== Proteome of NAA38 knockout versus wild-type human HAP1 cells ==

NAA38 is the small subunit of NatC, the N-terminal acetyltransferase complex that acetylates proteins beginning with methionine followed by a hydrophobic residue. Whole-cell proteomes of a CRISPR-generated HAP1 line lacking NAA38 and of wild-type HAP1 cells were compared by label-free shotgun mass spectrometry. The knockout line was obtained from a different source than the wild-type line used here.

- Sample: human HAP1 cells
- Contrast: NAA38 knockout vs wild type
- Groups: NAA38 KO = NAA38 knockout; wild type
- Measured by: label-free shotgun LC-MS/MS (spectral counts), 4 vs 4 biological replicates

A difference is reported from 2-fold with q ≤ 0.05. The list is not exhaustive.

Of 4696 proteins compared, 23 were higher and 23 lower in “NAA38 KO” than in “wild type”.

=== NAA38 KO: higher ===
- KRT8/KRT7 — 36x, 4/4 agree
- SQSTM1 — 17x, 4/4 agree
- FLNC — 17x, 4/4 agree
- NQO1 — 15x, 4/4 agree
- DYSF/MYOF — 14x, 4/4 agree
- KRT18/KRT35 — 13x, 4/4 agree
- KIF1C/KIF1A — 8.4x, 4/4 agree
- PCK1/PCK2 — 5.7x, 4/4 agree
- GPD2 — 5.4x, 4/4 agree
- MCAM — 5.2x, 4/4 agree
- AFDN — 3.6x, 4/4 agree
- SCFD1 — 2.9x, 4/4 agree
- NOP9 — 2.8x, 4/4 agree
- IGF2R — 2.7x, 4/4 agree
- MOV10 — 2.4x, 4/4 agree
- MOGS — 2.4x, 4/4 agree
- KTN1 — 2.3x, 4/4 agree
- G6PD — 2.2x, 4/4 agree
- AKAP12 — 2.2x, 4/4 agree

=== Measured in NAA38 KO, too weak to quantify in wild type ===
- AKR1C1 — 4/4 replicates
- APOE — 4/4 replicates
- CTSV — 4/4 replicates
- TP53 — 4/4 replicates

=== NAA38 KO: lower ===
- AGL — 24x, 4/4 agree
- ANK2 — 11x, 4/4 agree
- CTSC — 10x, 4/4 agree
- ALDH1A2 — 10x, 4/4 agree
- MACROH2A2 — 8.4x, 4/4 agree
- SLC38A5 — 7.7x, 4/4 agree
- RNPEP — 7x, 4/4 agree
- PGM2 — 4.8x, 4/4 agree
- UGP2 — 4.2x, 4/4 agree
- PYGB — 4.2x, 4/4 agree
- SAMHD1 — 4.1x, 4/4 agree
- PMVK — 3.8x, 4/4 agree
- CAPNS1 — 3.8x, 4/4 agree
- ZFR — 3.5x, 4/4 agree
- LTA4H — 2.8x, 4/4 agree
- EPPK1 — 2.5x, 4/4 agree
- WARS1 — 2.4x, 4/4 agree
- TBCD — 2.2x, 4/4 agree
- MACROH2A1 — 2.2x, 4/4 agree
- NCAPD2 — 2.1x, 4/4 agree

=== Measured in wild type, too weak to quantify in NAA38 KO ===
- ACTL8 — 4/4 replicates
- IFI16/PYHIN1 — 4/4 replicates
- SORD — 4/4 replicates

The strongest decrease is the glycogen debranching enzyme AGL, which together with PYGB, UGP2 and phosphopentomutase PGM2 points to reduced glycogen and sugar-phosphate metabolism. Keratins 8 and 18, NQO1, sequestosome-1 and dysferlin rise strongly, and the lysosomal sorting receptor IGF2R and cathepsin L2 are also higher. Because the knockout and the wild-type line come from different origins, some of the differences may reflect their separate histories rather than loss of NAA38.